## Dynein cytoplasmic 1 intermediate chain 2 (DYNC1I2) in Canis lupus

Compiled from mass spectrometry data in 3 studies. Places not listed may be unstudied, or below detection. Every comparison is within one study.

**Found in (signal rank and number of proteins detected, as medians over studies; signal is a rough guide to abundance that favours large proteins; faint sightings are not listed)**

- endothelial colony-forming cells | no. 1200 of 7200 (1 study)
- MDCK cells (Canis lupus familiaris with Influenza A virus) | no. 580 of 1300 (1 study)
- SI-6 cells (Canis lupus familiaris with Influenza A virus) | no. 630 of 1300 (1 study)
- mammary tumor | no. 1400 of 2000 (1 study)